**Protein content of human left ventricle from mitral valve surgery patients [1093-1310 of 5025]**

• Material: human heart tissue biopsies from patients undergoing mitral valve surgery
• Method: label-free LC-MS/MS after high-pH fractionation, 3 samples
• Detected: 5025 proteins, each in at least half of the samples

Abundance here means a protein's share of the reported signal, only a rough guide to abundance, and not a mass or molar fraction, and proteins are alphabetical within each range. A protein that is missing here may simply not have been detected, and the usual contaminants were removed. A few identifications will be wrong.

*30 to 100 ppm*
ABC-type organic anion transporter ABCA8 (ABCA8); ATP-binding cassette sub-family E member 1 (ABCE1); Target of Nesh-SH3 (ABI3BP); Acyl-CoA synthetase short-chain family member 3, mitochondrial (ACSS3); Cytosolic 10-formyltetrahydrofolate dehydrogenase (ALDH1L1); Protein AMBP (AMBP); Amine oxidase [copper-containing] 3 (AOC3); AP-2 complex subunit alpha-1 (AP2A1); DNA repair nuclease/redox regulator APEX1 (APEX1); Apolipoprotein C-III (APOC3); Apolipoprotein D (APOD); Apolipoprotein E (APOE); Coatomer subunit delta (ARCN1); Rho guanine nucleotide exchange factor 12 (ARHGEF12); ADP-ribosylation factor-like protein 3 (ARL3); PRA1 family protein 3 (ARL6IP5); Actin-related protein 2/3 complex subunit 3 (ARPC3); Actin-related protein 2/3 complex subunit 4 (ARPC4); Copper transport protein ATOX1 (ATOX1); V-type proton ATPase subunit B, brain isoform (ATP6V1B2); ATP synthase mitochondrial F1 complex assembly factor 1 (ATPAF1); Branched-chain alpha-ketoacid dehydrogenase kinase (BCKDK); Mitochondrial chaperone BCS1 (BCS1L); Biliverdin reductase A (BLVRA); Serine hydrolase BPHL (BPHL).
Ester hydrolase C11orf54 (C11orf54); Complement component C6 (C6); Cullin-associated NEDD8-dissociated protein 1 (CAND1); Cullin-associated NEDD8-dissociated protein 2 (CAND2); Caveolae-associated protein 3 (CAVIN3); Coiled-coil-helix-coiled-coil-helix domain-containing protein 2 (CHCHD2); Calcineurin B homologous protein 1 (CHP1); Chloride intracellular channel protein 5 (CLIC5); Clustered mitochondria protein homolog (CLUH); Citramalyl-CoA lyase, mitochondrial (CLYBL); COX assembly mitochondrial protein homolog (CMC1); Cx9C motif-containing protein 4 (CMC4); CCHC-type zinc finger nucleic acid binding protein (CNBP); Collagen alpha-1(XV) chain (COL15A1); Catechol O-methyltransferase (COMT); Coatomer subunit beta' (COPB2); COP9 signalosome complex subunit 5 (COPS5); COP9 signalosome complex subunit 6 (COPS6); Coronin-1C (CORO1C); Cold shock domain-containing protein E1 (CSDE1); Catenin delta-1 (CTNND1); Cullin-4A (CUL4A); Cullin-5 (CUL5); N(G),N(G)-dimethylarginine dimethylaminohydrolase 1 (DDAH1); Dolichyl-diphosphooligosaccharide--protein glycosyltransferase 48 kDa subunit (DDOST).
DEAD (Asp-Glu-Ala-Asp) box helicase 17 (DDX17); DEAD (Asp-Glu-Ala-Asp) box helicase 3, X-linked (DDX3X); Dihydroorotate dehydrogenase (quinone), mitochondrial (DHODH); ATP-dependent RNA helicase A (DHX9); DnaJ homolog subfamily C member 11 (DNAJC11); dipeptidyl-peptidase 3 (DPP3); Ethylmalonyl-CoA decarboxylase (ECHDC1); Enoyl-CoA hydratase domain-containing protein 2, mitochondrial (ECHDC2); EH domain-containing protein 3 (EHD3); Eukaryotic translation initiation factor 1 (EIF1); Eukaryotic translation initiation factor 2 subunit 1 (EIF2S1); Eukaryotic translation initiation factor 4 gamma 2 (EIF4G2); Eukaryotic translation initiation factor 4H (EIF4H); Eukaryotic translation initiation factor 5 (EIF5); Extended synaptotagmin-1 (ESYT1); Persulfide dioxygenase ETHE1, mitochondrial (ETHE1); Coagulation factor XIII A chain (F13A1); ferredoxin reductase (FDXR); Peptidyl-prolyl cis-trans isomerase FKBP1A (FKBP1A); Far upstream element-binding protein 3 (FUBP3); frataxin (FXN); FYVE and coiled-coil domain-containing protein 1 (FYCO1); Lysosomal alpha-glucosidase (GAA); Glycine cleavage system H protein, mitochondrial (GCSH); Golgi apparatus protein 1 (GLG1).
Glutaredoxin-related protein 5, mitochondrial (GLRX5); Glutaminase kidney isoform, mitochondrial (GLS); Guanine nucleotide-binding protein G(I)/G(S)/G(O) subunit gamma-12 (GNG12); Eukaryotic peptide chain release factor GTP-binding subunit ERF3A (GSPT1); hemoglobin, gamma G (HBG2); Haloacid dehalogenase-like hydrolase domain-containing protein 2 (HDHD2); Protein-cysteine N-palmitoyltransferase HHAT-like protein (HHATL); heme oxygenase (decycling) 2 (HMOX2); Heterogeneous nuclear ribonucleoprotein U-like protein 2 (HNRNPUL2); Heat shock protein beta-3 (HSPB3); E3 ubiquitin-protein ligase HUWE1 (HUWE1); Iron-sulfur cluster assembly factor IBA57, mitochondrial (IBA57); Insulin-degrading enzyme (IDE); Cation-independent mannose-6-phosphate receptor (IGF2R); Inositol polyphosphate 4-phosphatase type II (INPP4B); KN motif and ankyrin repeat domain-containing protein 2 (KANK2); Kelch-like protein 41 (KLHL41); Importin subunit alpha-3 (KPNA4); Endoribonuclease LACTB2 (LACTB2); Glutathione S-transferase LANCL1 (LANCL1); leucyl-tRNA synthetase 2, mitochondrial (LARS2); Leucine-rich alpha-2-glycoprotein (LRG1); Lactotransferrin (LTF); Lysozyme C (LYZ); Microtubule-actin cross-linking factor 1, isoforms 1/2/3/4/5 (MACF1).
Microtubule-associated protein 1A (MAP1A); Microtubule-associated protein RP/EB family member 2 (MAPRE2); S-adenosylmethionine synthase isoform type-2 (MAT2A); Microfibrillar-associated protein 5 (MFAP5); Lactadherin (MFGE8); MICOS complex subunit MIC10 (MICOS10); Mitochondrial intermediate peptidase (MIPEP); Large ribosomal subunit protein mL37 (MRPL37); Small ribosomal subunit protein uS9m (MRPS9); RNA-binding protein Musashi homolog 2 (MSI2); Mitochondrial peptide methionine sulfoxide reductase (MSRA); Mitochondrial amidoxime reducing component 2 (MTARC2); Translation initiation factor IF-2, mitochondrial (MTIF2); N-acetyl-D-glucosamine kinase (NAGK); N-acetylneuraminate-9-phosphate synthase (NANS); Asparagine--tRNA ligase, cytoplasmic (NARS1); NADH dehydrogenase [ubiquinone] 1 alpha subcomplex subunit 3 (NDUFA3); NADH dehydrogenase (ubiquinone) complex I, assembly factor 6 (NDUFAF6); Nexilin (NEXN); NFU1 iron-sulfur cluster scaffold homolog, mitochondrial (NFU1); Nidogen-2 (NID2); Protein NipSnap homolog 1 (NIPSNAP1); NLR family member X1 (NLRX1); Nucleolar protein 3 (NOL3); Nuclear protein localization protein 4 homolog (NPLOC4).
5-nucleotidase, cytosolic IIIA (NT5C3A); Nuclear migration protein nudC (NUDC); Nuclear mitotic apparatus protein 1 (NUMA1); Optineurin (OPTN); Platelet-activating factor acetylhydrolase IB subunit alpha2 (PAFAH1B2); Serine/threonine-protein kinase PAK 2 (PAK2); Poly [ADP-ribose] polymerase 1 (PARP1); Alpha-parvin (PARVA); Ethanolamine-phosphate cytidylyltransferase (PCYT2); [Pyruvate dehydrogenase (acetyl-transferring)] kinase isozyme 1, mitochondrial (PDK1); [Pyruvate dehydrogenase (acetyl-transferring)] kinase isozyme 2, mitochondrial (PDK2); Pyruvate dehydrogenase phosphatase regulatory subunit, mitochondrial (PDPR); Prefoldin subunit 1 (PFDN1); Prefoldin subunit 2 (PFDN2); Prefoldin subunit 5 (PFDN5); Prefoldin subunit 6 (PFDN6); 6-phosphogluconolactonase (PGLS); Phosphopentomutase (PGM2); Phosphorylase b kinase regulatory subunit alpha, skeletal muscle isoform (PHKA1); Peptidyl-prolyl cis-trans isomerase NIMA-interacting 1 (PIN1); Inactive phospholipase C-like protein 1 (PLCL1); PI-PLC X domain-containing protein 3 (PLCXD3); Perilipin-2 (PLIN2); Peptidyl-prolyl cis-trans isomerase-like 1 (PPIL1); Protein phosphatase 1A (PPM1A).
RelA-associated inhibitor (PPP1R13L); palmitoyl-protein thioesterase 1 (PPT1); Prospero homeobox protein 1 (PROX1); Small ribosomal subunit protein mS39 (PTCD3); Putative peptidyl-tRNA hydrolase PTRHD1 (PTRHD1); Pseudouridine-5'-phosphatase (PUDP); Ras-related protein Rab-10 (RAB10); Ras-related protein Rab-1B (RAB1B); Ras-related protein Rab-6A (RAB6A); E3 SUMO-protein ligase RanBP2 (RANBP2); RNA-binding motif protein, X chromosome (RBMX); RNA-binding protein RO60 (RO60); Large ribosomal subunit protein eL20 (RPL18A); Large ribosomal subunit protein eL21 (RPL21); Large ribosomal subunit protein eL28 (RPL28); Large ribosomal subunit protein eL32 (RPL32); Large ribosomal subunit protein eL34 (RPL34); ribosomal protein L35a (RPL35A); Dolichyl-diphosphooligosaccharide--protein glycosyltransferase subunit 2 (RPN2); Small ribosomal subunit protein uS5 (RPS2); Small ribosomal subunit protein eS4, X isoform (RPS4X); Ras-related protein R-Ras (RRAS); RNA 3'-terminal phosphate cyclase (RTCA); RuvB-like 1 (RUVBL1); Small COPII coat GTPase SAR1A (SAR1A).
Epimerase family protein SDR39U1 (SDR39U1); Vesicle-trafficking protein SEC22b (SEC22B); Protein transport protein Sec31A (SEC31A); SERPINE1 mRNA-binding protein 1 (SERBP1); SH3-domain GRB2-like endophilin B1 (SH3GLB1); NAD-dependent protein deacetylase sirtuin-3, mitochondrial (SIRT3); Band 3 anion transport protein (SLC4A1); SWI/SNF-related matrix-associated actin-dependent regulator of chromatin subfamily A member 5 (SMARCA5); Alpha-synuclein (SNCA); Spermatogenesis-associated protein 20 (SPATA20); Striated muscle preferentially expressed protein kinase (SPEG); spectrin, alpha, erythrocytic 1 (SPTA1); Sulfide:quinone oxidoreductase, mitochondrial (SQOR); Serine/arginine-rich splicing factor 3 (SRSF3); Lupus La protein (SSB); Signal transducer and activator of transcription 3 (STAT3); Starch-binding domain-containing protein 1 (STBD1); Stomatin (STOM); Protein SGT1 homolog (SUGT1); Sulfotransferase 1A3 (SULT1A3/SULT1A4); Synaptopodin (SYNPO); Deoxyribonuclease TATDN1 (TATDN1); Tubulin-specific chaperone A (TBCA); Mitochondrial import inner membrane translocase subunit Tim21 (TIMM21); Tight junction protein 2 (TJP2).
Triokinase/FMN cyclase (TKFC); Transmembrane protein 65 (TMEM65); Tubulin polymerization-promoting protein (TPPP); Tubulin polymerization-promoting protein family member 3 (TPPP3); Nucleoprotein TPR (TPR); Transcription intermediary factor 1-beta (TRIM28); Tripartite motif-containing protein 54 (TRIM54); Tripartite motif-containing protein 55 (TRIM55); tRNA methyltransferase 10 homolog C (TRMT10C); Beta-taxilin (TXLNB); Thioredoxin, mitochondrial (TXN2); Thioredoxin domain-containing protein 5 (TXNDC5); Prefoldin subunit 3 (VBP1); vacuolar protein sorting 13 homolog C (S. cerevisiae) (VPS13C); Vacuolar protein sorting-associated protein 35 (VPS35); Wolframin (WFS1); Tyrosine--tRNA ligase, cytoplasmic (YARS1); Y-box-binding protein 3 (YBX3).